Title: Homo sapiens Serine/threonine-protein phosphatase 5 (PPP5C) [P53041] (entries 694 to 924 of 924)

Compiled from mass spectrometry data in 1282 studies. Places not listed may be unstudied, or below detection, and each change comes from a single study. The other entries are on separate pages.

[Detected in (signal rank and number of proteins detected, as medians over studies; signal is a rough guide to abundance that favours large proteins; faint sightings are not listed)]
- hepatocyte-like cells; no. 1900 of 3300 (1 study)
- temporal cortex; no. 2200 of 4800 (2 studies, 1700 to 2700)
- exocrine pancreas; no. 2500 of 5800 (2 studies, 2200 to 2800)
- ovarian carcinoma; no. 2200 of 4400 (1 study)
- glioblastoma tumor; no. 1800 of 3100 (1 study)
- jejunal enterocytes; no. 2600 of 6200 (1 study)
- aortic valve; no. 2000 of 3800 (1 study)
- LN-18 cells; no. 1600 of 2300 (1 study)
- NLF cells; no. 2000 of 3600 (1 study)
- NCI-H23 cells; no. 2600 of 6100 (2 studies, 1600 to 3600)
- middle temporal gyrus; no. 1900 of 3200 (1 study)
- olfactory mucosa; no. 1900 of 3300 (1 study)
- macrophages; no. 2000 of 3600 (2 studies, 1500 to 2500)
- jejunal enteroids; no. 2700 of 6700 (1 study)
- ileum; no. 2000 of 3500 (1 study)
- HSMM-C3 cells; no. 2200 of 4100 (1 study)
- intrahepatic cholangiocarcinoma cell lines; no. 1700 of 2700 (1 study)
- peripheral blood AML blasts; no. 2500 of 5500 (1 study)
- SK-HEP-1 cells; no. 2000 of 3600 (1 study)
- HCT-15 cells; no. 2600 of 5900 (2 studies, 1600 to 3600)
- anus; no. 1700 of 2600 (1 study)
- D283 Med cells; no. 3400 of 9600 (1 study)
- pheochromocytoma cells; no. 2100 of 3600 (1 study)
- RH36 cells; no. 2200 of 4300 (1 study)
- astrocytes (Homo sapiens with Severe acute respiratory syndrome coronavirus 2); no. 2600 of 5600 (1 study)
- MCF7-TR cells; no. 1900 of 3100 (1 study)
- conventional CD4+ T cells; no. 1900 of 3000 (1 study)
- trophectoderm stem cells; no. 1900 of 3000 (1 study)
- jejunal mucosa; no. 2800 of 6400 (1 study)
- CD34+ bone marrow cells; no. 2300 of 4100 (1 study)
- honeycomb cyst airway; no. 2100 of 3500 (1 study)
- regulatory T cells; no. 2000 of 3100 (1 study)
- adipocytes; no. 2200 of 3700 (2 studies, 1400 to 2900)
- chronic lymphocytic leukemia cells; no. 2200 of 3800 (3 studies, 1600 to 2600)
- OV231 cells; no. 3100 of 7200 (1 study)
- skin-derived mast cells; no. 2300 of 4100 (1 study)
- hepatocyte spheroids; no. 2200 of 3700 (1 study)
- cardiac microtissue; no. 2100 of 3300 (1 study)
- kidney; no. 2500 of 4500 (3 studies, 1800 to 3400)
- subcutaneous adipose tissue; no. 2600 of 4800 (2 studies, 1400 to 3800)
- spleen; no. 2200 of 3200 (1 study)
- astrocytes (Homo sapiens with Human immunodeficiency virus 1 with Severe acute respiratory syndrome coronavirus 2); no. 2900 of 5600 (1 study)
- PEO1 cells; no. 3100 of 6300 (1 study)
- peripheral blood leukocytes; no. 2500 of 4100 (1 study)
- kidney tubules; no. 2700 of 5000 (1 study)
- JSQ-3 cells; no. 2200 of 3300 (1 study)
- stratum corneum; no. 2400 of 3500 (1 study)
- C3A cells; no. 2400 of 3400 (1 study)
- transplanted colon organoids; no. 3000 of 4700 (1 study)
- vertebra; no. 3300 of 5700 (1 study)
- head and neck squamous cell carcinoma tumor; no. 4200 of 9200 (1 study)
- bile duct; no. 3000 of 4600 (1 study)
- pelvis; no. 3400 of 5400 (1 study)
- colorectal adenoma; no. 3700 of 6300 (2 studies, 3000 to 4300)
- induced hepatocytes; no. 3600 of 5900 (1 study)
- skull; no. 3400 of 5100 (1 study)
- skin tumor; no. 4000 of 6500 (1 study)

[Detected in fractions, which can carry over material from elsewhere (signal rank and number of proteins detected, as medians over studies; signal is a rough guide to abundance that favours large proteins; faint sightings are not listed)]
- HEK293F cells, cytoplasm; no. 410 of 5700 (1 study)
- fibroblasts, cytosol; no. 440 of 6100 (1 study)
- fibroblasts, cytosol (Homo sapiens with Murine respirovirus); no. 440 of 5900 (1 study)
- HBEC34-KT cells, culture medium; no. 400 of 5000 (1 study)
- retina, RIPA buffer extract; no. 390 of 4600 (1 study)
- angular gyrus, sarkosyl-insoluble fraction; no. 410 of 4000 (1 study)
- K562 cells, NP-40-soluble fraction; no. 500 of 5400 (1 study)
- HEK293 cells, culture medium; no. 360 of 2500 (1 study)
- Huh7 cells, cytoplasm; no. 560 of 5700 (1 study)
- HCC4018 cells, culture medium; no. 290 of 1500 (1 study)
- Expi293F cells, extracellular vesicles; no. 400 of 2900 (1 study)
- cerebral cortex, synaptoneurosomes; no. 590 of 5400 (1 study)
- HEK293F cells, cytosol; no. 480 of 2900 (1 study)
- IMR-90 cells, soluble fraction; no. 760 of 7100 (1 study)
- HCT116 cells, cytoplasm; no. 480 of 2700 (1 study)
- HEK293 cells, cytosol; no. 550 of 3500 (1 study)
- blood, depleted of abundant proteins; no. 310 of 1100 (1 study)
- Man-13 embryonic stem cells, culture medium; no. 480 of 2300 (1 study)
- HUVEC, culture medium; no. 570 of 3100 (1 study)
- lung cancer cell lines, culture medium; no. 670 of 4100 (1 study)
- HPDE cells, culture medium; no. 460 of 2000 (1 study)
- pancreatic ductal adenocarcinoma cells, secretome; no. 600 of 3100 (1 study)
- white matter, extracellular vesicles; no. 640 of 3500 (1 study)
- MDA-MB-231 cells, culture medium; no. 590 of 2800 (2 studies, 510 to 660)
- frontal cortex, aggregate-depleted supernatant; no. 440 of 1500 (1 study)
- LS1034 cells, culture medium; no. 840 of 5700 (1 study)
- SW480 cells, culture medium; no. 820 of 5100 (1 study)
- MDA-MB-231 cells, cytosol; no. 760 of 4200 (1 study)
- MEG-01 cells, secretome; no. 580 of 2300 (1 study)
- brain microvascular endothelial cells, culture medium; no. 500 of 1700 (1 study)
- KG-1a cells, SMA-resistant membranes; no. 620 of 2700 (1 study)
- HT-29 cells, culture medium; no. 560 of 2200 (1 study)
- BEAS-2B cells, cytoplasm; no. 750 of 3800 (1 study)
- HNSCC cell lines, culture medium; no. 670 of 3000 (1 study)
- LAPC-4 cells, extracellular vesicles; no. 920 of 5600 (1 study)
- virions (Zaire ebolavirus with Homo sapiens); no. 720 of 3300 (1 study)
- HEK293 cells, soluble fraction; no. 820 of 4300 (1 study)
- HEK293T cells, microsomes; no. 1000 of 6400 (1 study)
- pancreatic cancer cell lines, culture medium; no. 840 of 4100 (1 study)
- Jurkat cells, extracellular vesicles; no. 840 of 4100 (2 studies, 740 to 940)
- cancer-associated fibroblasts, culture medium; no. 860 of 4100 (1 study)
- brain microvascular endothelial cells, extracellular vesicles; no. 720 of 2900 (1 study)
- HCT116 cells, culture medium; no. 660 of 2400 (1 study)
- kidney organoids, cellular fraction; no. 890 of 4100 (1 study)
- hippocampus, lysis buffer extract; no. 920 of 4300 (1 study)
- colorectal cancer cell lines, culture medium; no. 920 of 4100 (1 study)
- MDA-MB-468 cells, culture medium; no. 710 of 2400 (1 study)
- foreskin fibroblasts, nucleus; no. 1000 of 4500 (1 study)
- HEK293T cells, extracellular vesicles; no. 1000 of 4200 (1 study)
- PANC-1 cells, culture medium; no. 840 of 2800 (1 study)
- foreskin fibroblasts, cytoplasm; no. 1500 of 5900 (1 study)
- hippocampus, RIPA buffer extract; no. 1200 of 4200 (1 study)
- spinal cord, synaptoneurosomes; no. 1500 of 5500 (1 study)
- A549 cells, late endosomes (Homo sapiens with Influenza A virus); no. 1800 of 7200 (1 study)
- NGP cells, plasma membrane; no. 1600 of 5500 (1 study)

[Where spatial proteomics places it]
- cytosol; U2OS cells, Flp-In 293 cells, HEK293 cells, SGBS adipocytes, SGBS preadipocytes, THP-1 cells, iNeurons, HaCaT cells, iPSC-CMs, CFBE41o- cells, A549 cells

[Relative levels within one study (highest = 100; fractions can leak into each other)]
- SK-BR-3 cells 100, LCC2 cells 72, HCC1954 cells 71, HCC70 cells 71, down to HCC1569 cells 52
- SUM185PE cells 100, MDA-MB-231 cells 81, MDA-MB-453 cells 78, BT-549 cells 75, down to HCC2157 cells 58
- HT-29 cells 100, induced pluripotent stem cells 62, RKO cells 35
- Caki-2 cells 100, ECRF24 cells 65, Caki-1 cells 61, A-498 cells 54, down to ACHN cells 42
- KG-1a cells 100, NB4 cells 86, UT-7 cells 74, HEL92.1.7 cells 67, down to ML-2 cells 33
- A375 cells 100, SK-MEL-1 cells 96, SH-4 cells 81, RPMI-7951 cells 70, down to G-361 cells 40
- COR-L24 cells 100, TT cells 87, KYSE-270 cells 34, SU.86.86 cells 22
- HLE cells 100, HLF cells 99, SNU-182 cells 91, PLC/PRF/5 cells 83, down to HuH-6 cells 34
- BLM cells 100, SK-MEL-147 cells 91, Jurkat cells 79, NCI-H2030 cells 78, down to NCI-H1975 cells 45
- SW1990 cells 100, AsPC-1 cells 35, HPAC cells 33, Panc 10.05 cells 30, down to PANC-1 cells 20
- HLE cells 100, HLF cells 98, SNU-182 cells 91, PLC/PRF/5 cells 83, down to Huh-6 cells 34
- KURAMOCHI cells 100, A2780 cells 57, JHOC-5 cells 46, SK-OV-3 cells 41, down to IGROV1 cells 29
- red blood cells 100, reticulocytes 36, bone marrow reticulocytes 16
- fractions of neural stem cells: cytosol 100, whole 88, nucleus 27
- fractions of HEK293T cells: whole 100, microsomes 65, REEP5-positive ER membrane vesicles 38

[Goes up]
- primary B cells isolated from human peripheral blood and cultured | EBV infection (14 days) vs uninfected | 1.3x (n=3)
- surgically resected breast tissue from patients with triple-negative breast cancer | triple-negative breast tumor vs matched adjacent non-tumor tissue | 1.6x (n=9)
- human C3A hepatocellular carcinoma cells | 3D culture vs 2D culture | 1.6x (n=3)
- human Calu-3 cells | SARS-CoV-2 infection (24 h) vs mock | 1.9x (n=3)
- human cerebral organoids derived from stem cells | day 43 vs day 0 of differentiation | 1.5x (n=4)
- human cerebral organoids derived from stem cells | day 70 vs day 0 of differentiation | 1.8x (n=4)
- human cerebral organoids derived from stem cells | day 120 vs day 0 of differentiation | 1.7x (n=4)
- human HEK293 cells | MVO26630 (AEP inhibitor, 24 h) vs untreated | 1.6x (n=3)
- extracellular vesicles from human HEK-293T cells | TSPAN2 overexpression vs CD63 overexpression | 2.4x (n=3)
- immature hepatocytes (day 16 of differentiation) derived from human embryonic stem cells | HNF4A DNA-binding domain deletion vs wild type, at day 16 | 1.9x (n=4)
- human KOLF2.1J iPSCs differentiated into neurons in culture | day 28 of neuronal differentiation vs undifferentiated iPSCs | 1.6x (n=5)
- human NGN3-inducible iPSC-derived neurons (NGN3m line) differentiated in culture | day 3 vs day 0 of doxycycline-induced NGN3 differentiation | 1.6x (n=3)
- human K029A melanoma cells | chronic BRAF-inhibitor resistant vs parental, both DMSO-treated | 1.5x (n=3)
- lysosomes isolated by Lyso-IP from human K562 CRISPRi cells (total lysosomal extract) | ATP6V1E1 knockdown vs non-targeting control | 1.6x (n=3)
- adjacent non-tumour kidney tissue from patients with chromophobe renal cell carcinoma | chromophobe renal cell carcinoma tumour vs adjacent healthy kidney tissue | 2.1x (n=10)
- human SH-SY5Y neuroblastoma cells | differentiated vs undifferentiated, wild type | 1.8x (n=3)
- sonicate fluid from arthroplasty components removed at revision surgery from people | periprosthetic joint infection vs non-infectious arthroplasty failure | 1.8x (n=24)
- post-mortem middle temporal lobe grey matter from human donors | early-onset Alzheimer's disease vs age-matched cognitively unimpaired younger controls | 1.7x (n=11)
- culture supernatant of human THP-1 cells | TNF plus cycloheximide (24 h) vs before treatment | 2x (n=4)

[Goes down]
- human bone marrow-derived mesenchymal stromal cells expanded in culture | adipogenic differentiation (14 days) vs undifferentiated | 4.2x (n=5)
- human bone marrow reticulocytes vs human circulating reticulocytes isolated from peripheral blood | bone marrow (immature) reticulocytes vs circulating reticulocytes | 2.3x (n=4)
- human neocortex-derived neuroepithelial stem cell cultures | 60 days of differentiation vs undifferentiated stem cells | 1.6x (n=3)
- laser-microdissected epithelial cells from human fallopian tube lesions and high-grade serous carcinoma | invasive carcinoma vs FOXJ1-negative epithelium | 1.6x (n=6)
- human HEK293 cells | MRPS27 knockout vs wild type | 1.5x (n=4)
- human induced pluripotent stem cells undergoing hepatogenic differentiation | day 12 of hepatogenic differentiation vs day 0 undifferentiated | 2x (n=4)
- human induced pluripotent stem cells undergoing hepatogenic differentiation | day 12 of HC3X differentiation vs day 0 undifferentiated | 2.2x (n=4)
- human induced pluripotent stem cells undergoing hepatogenic differentiation | day 20 of HC3X differentiation vs day 0 undifferentiated | 2.3x (n=4)
- human HFFF-TERT fibroblasts | MG132 (from 2 h after infection) vs no MG132, in vaccinia virus infection at 12 h | 1.4x (n=3)
- human HMC3 microglial cells | narciclasine (24 h) vs DMSO | 1.5x (n=3)
- human HT-29 colorectal adenocarcinoma cells | 50 µM mitragynine (24 h) vs DMSO vehicle | 1.5x (n=5)
- induced hepatocytes differentiated from human iPSCs in culture vs human induced pluripotent stem cells | induced hepatocytes vs iPSCs, both control | 1.8x (n=5)
- human NGN3-inducible iPSC-derived neurons (NGN3m line) differentiated in culture | day 5 vs day 3 of doxycycline-induced NGN3 differentiation | 1.9x (n=3)
- human Ff-I01 iPSCs differentiated into hepatocyte-like cells in 2D culture | day 7 of differentiation vs day 0 iPSCs | 2.4x (n=3)
- human Ff-I01 iPSCs differentiated into hepatocyte-like cells in 2D culture | day 9 of differentiation vs day 0 iPSCs | 2.1x (n=3)
- human Ff-I01 iPSCs differentiated into hepatocyte-like cells in 2D culture | day 11 of differentiation vs day 0 iPSCs | 2.5x (n=3)
- human Ff-I01 iPSCs differentiated into hepatocyte-like cells in 2D culture | day 13 of differentiation vs day 0 iPSCs | 3.6x (n=3); this study has 2 more such comparisons
- human jejunal enteroids derived from adult stem cells | apical-out suspension culture vs Matrigel culture, both in differentiation medium for 6 days | 1.9x (n=4)
- fresh-frozen tumour tissue from patients with liver or bile duct cancers | hepatocellular carcinoma vs intrahepatic cholangiocarcinoma on normal liver | 3.6x (n=6)
- liver biopsies from adults | NASH vs healthy liver | 1.8x (n=4)
- human LNCaP prostate cancer cells vs human RWPE-1 benign prostate epithelial cells | LNCaP prostate cancer cells vs benign RWPE-1 cells, both in MEM | 1.5x (n=3)
- human MDA-MB-231 breast cancer cells | palbociclib (7 days) vs DMSO, in serum-containing medium | 1.4x (n=2)
- human PaTu-8902 pancreatic cancer cells | 500 nM brequinar (7 days) vs DMSO | 1.5x (n=3)
- human PaTu-8902 pancreatic cancer cells | 5 uM brequinar (7 days) vs DMSO | 1.3x (n=3)
- human ReNcell neural stem cells differentiated into neurons | day 8 vs day 0 of neuronal induction, 3D culture | 1.3x (n=2)
- human ReNcell neural stem cells differentiated into neurons | day 18 vs day 0 of neuronal induction, 3D culture | 1.5x (n=2)
- human SNU475 hepatocarcinoma cells | PRDX6 knockout vs wild type | 2x (n=4)
- human SW620 colorectal adenocarcinoma cells vs human SW480 colorectal adenocarcinoma cells | SW620 vs SW480 cells | 1.6x (n=3)
- PMA-differentiated human THP-1 macrophages vs human THP-1 cells | PMA-differentiated M0 macrophages vs undifferentiated THP-1 monocytes | 1.6x (n=3)

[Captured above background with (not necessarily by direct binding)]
- pull-downs with NeutrAvidin beads from lysates of human bone marrow stromal cells | 6psHA pull-down vs biotin alone | quantified only in 6psHA (n=5)
- pull-downs with NeutrAvidin beads from lysates of human bone marrow stromal cells | heparin pull-down vs biotin alone | quantified only in heparin (n=5)
- anti-FLAG pull-downs from human CHLA-266 atypical teratoid rhabdoid tumor cells | 3xFLAG-AMBRA1 pull-down vs 3xFLAG alone, both with pevonedistat | 2.6x (n=5)
- streptavidin pull-downs of biotinylated proteins from human HEK293 cells | APEX2-CFTR WT pull-down vs non-transfected cells | quantified only in APEX2-CFTR WT (n=3)
- streptavidin pull-downs of probe-labeled proteins from HEK293 cell lysate | 10 µM P4:30 probe vs DMSO without probe | 3.1x (n=4, technical repeats)
- streptavidin pull-downs from human HEK293 cells | BirA*Flag-tLT330 pull-down vs BirA*Flag alone | 3.2x (n=3)
- pull-downs with recombinant AMP-Rlig1 from lysates of human HEK293 Rlig1-knockout cells vs pull-downs with beads alone from lysates of human HEK293 Rlig1-knockout cells | AMP-Rlig1 pull-down vs bead control, unstressed cells | 32x (n=3)
- pull-downs with recombinant K57A-Rlig1 from lysates of human HEK293 Rlig1-knockout cells vs pull-downs with beads alone from lysates of human HEK293 Rlig1-knockout cells | K57A-Rlig1 pull-down vs bead control, unstressed cells | 17x (n=3)
- pull-downs with recombinant AMP-Rlig1 from lysates of human HEK293 Rlig1-knockout cells vs pull-downs with beads alone from lysates of human HEK293 Rlig1-knockout cells | AMP-Rlig1 pull-down vs bead control, menadione-treated cells | 26x (n=3)
- pull-downs with recombinant K57A-Rlig1 from lysates of human HEK293 Rlig1-knockout cells vs pull-downs with beads alone from lysates of human HEK293 Rlig1-knockout cells | K57A-Rlig1 pull-down vs bead control, menadione-treated cells | 7.7x (n=3)
- HaloTag-PKCε kinase domain pull-downs from human HEK293T cells | DiZASeC (cleavable) crosslinked proteins released by H2O2 vs AbK (non-cleavable) control, both H2O2-treated | quantified only in DiZASeC released (n=3)
- anti-GFP pull-downs from human HEK293T cells transiently expressing GFP-fusion proteins | GFP-TRIB2 pull-down vs GFP alone | quantified only in TRIB2 (n=3)
- human 293T cells expressing APEX2 alone or APEX2-tagged ER exit site components | APEX2-SEC12 vs APEX2 alone, in parental cells | 2.9x (n=4)
- anti-FLAG pull-downs from human HEK293T cells | FLAG-SpCas9 EAAE mutant pull-down vs FLAG empty vector | quantified only in Cas9 EAAE (n=2)
- anti-FLAG pull-downs from human HEK293T cells | FLAG-USP19 pull-down vs FLAG-MXRA8 pull-down | 9.1x (n=4)
- anti-GFP pull-downs from human HEK293T cells transfected with GFP constructs | BBS6-GFP pull-down vs GFP alone | 4.2x (n=4)
- RNA-binding protein pull-downs from human Jurkat T cells co-incubated with EVs from RBE cells | EV RNA-tagged pull-down vs control, 1 h co-incubation | 2.3x (n=3)
- streptavidin pull-downs of biotin-labelled proteins from MALT1-knockout Jurkat cells reconstituted with UltraID constructs | UltraID-MALT1 wild type vs UltraID-P2A-MALT1 control | quantified only in UltraID-MALT1 wt (n=3)
- chromatin RIME pull-downs from human NALM6 B-cell acute lymphoblastic leukemia cells | anti-GR pull-down vs rabbit IgG pull-down, vehicle-treated cells | quantified only in GR vehicle (n=3)

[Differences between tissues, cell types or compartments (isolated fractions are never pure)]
- Homo sapiens A549 cells | late vs early endosomes, infected without amphotericin B | 1.8x higher (n=3)
- extracellular vesicles isolated by density gradient from postmortem brain tissue of individuals with Alzheimer's disease | density fraction 4 (endo-lysosomal-enriched EVs) vs fraction 1 (plasma membrane-enriched EVs) | 2x lower (n=8)
- extracellular vesicles isolated by density gradient from postmortem brain tissue of individuals with Alzheimer's disease | density fraction 7 (mitochondria-enriched EVs) vs fraction 4 (endo-lysosomal-enriched EVs) | 1.5x lower (n=8)
- extracellular vesicles isolated by density gradient from postmortem brain tissue of individuals with Alzheimer's disease | density fraction 8 vs fraction 1 | 3.4x lower (n=5)
- Homo sapiens CD4+ T cells | nucleus vs cytosol, resting cells | 4.8x lower (n=3)
- Homo sapiens CD4+ T cells | membrane/organelle fraction vs cytosol, resting cells | 3.2x lower (n=3)
- cortical brain tissue of healthy adult humans | isolated cerebral vessels vs bulk cortical tissue | 8.9x lower (n=4)
- Homo sapiens cultured cells | nucleus vs cytoplasm in mock-infected cells | 6.7x lower (n=4)
- conditioned medium of human DiFi colorectal cancer cells | supermeres vs extracellular vesicle pellet, 2D culture | 2.8x higher (n=3)
- laser-microdissected epithelial cells from human fallopian tube lesions and high-grade serous carcinoma | FOXJ1-positive vs FOXJ1-negative epithelium | 1.6x higher (n=25)
- Homo sapiens | immortalized HCMEC/D3 cells vs primary HBMVEC | 1.7x lower (n=3)
- Homo sapiens HEK293F cells | nuclear fraction vs cytoplasmic fraction | 10x lower (n=4)
- human HEK293T cells expressing cleavable epitope-tagged REEP5 | microsomes vs cell lysate | 1.7x lower (n=3)
- human HEK293T cells expressing cleavable epitope-tagged SEC61b | microsomes vs cell lysate | 1.4x lower (n=3)
- Homo sapiens | HLE cells vs PH5CH hepatocytes | 1.6x higher (n=3)
- Homo sapiens | HT-29 cells vs iPSCs | 1.6x higher (n=3)
- Homo sapiens iPSC-derived cortical neurons | neurites vs somata, wild-type ZNF804A | 2.3x higher (n=5)
- Homo sapiens | KURAMOCHI vs OVSAHO cells | 2.8x higher (n=6)
- Homo sapiens | KURAMOCHI vs NIHOVCAR3 cells | 2.8x higher (n=6)
- Homo sapiens | KURAMOCHI vs CAOV3 cells | 3x higher (n=6)
- Homo sapiens | liver sinusoidal endothelial cells vs hepatocytes | 4.4x higher (n=3)
- Homo sapiens | MCF-7 vs HEK293 cells | 1.5x lower (n=3)
- extracellular vesicles from human MDA-MB-231 breast cancer cells | MoVes vs small EVs | 1.5x higher (n=3)
- human neural stem cells | nucleus vs whole cell input | 2.8x lower (n=4)
- human neural stem cells | nucleus vs cytosol | 3.5x lower (n=4)
- Homo sapiens | stroma vs tumor epithelium | 2.3x higher (n=15)
- Homo sapiens | PC3 vs 22RV1 cells, both vehicle controls in full medium | 2.9x higher (n=2)
- Homo sapiens | RKO cells vs iPSCs | 1.8x lower (n=3)

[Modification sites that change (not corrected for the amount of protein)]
- K124 acetylation (P53041): human HAP1 cells | HDAC3 knockout with catalytically inactive HDAC3 vs wild type | 1.3x lower (n=3)
- K130 acetylation (P53041): human HAP1 cells | HDAC3 knockout with catalytically inactive HDAC3 vs wild type | 1.9x lower (n=3)
- K135 acetylation (P53041): human HAP1 cells | HDAC3 knockout with catalytically inactive HDAC3 vs wild type | 1.6x lower (n=3)
- K141 acetylation (P53041): human HAP1 cells | HDAC3 knockout with catalytically inactive HDAC3 vs wild type | 1.7x lower (n=3)
- K32 acetylation (P53041): human HAP1 cells | HDAC3 knockout with catalytically inactive HDAC3 vs wild type | 1.6x lower (n=3)
- K40 acetylation (P53041): human HAP1 cells | HDAC3 knockout with catalytically inactive HDAC3 vs wild type | 1.6x lower (n=3)
- K97 acetylation (P53041): human HAP1 cells | HDAC3 knockout with catalytically inactive HDAC3 vs wild type | 1.5x lower (n=3)
- Y119 tyrosine phosphorylation (P53041): human TMD8 B-cell lymphoma cells | CSK inhibitor (15 min) vs DMSO | 1.6x lower (n=3)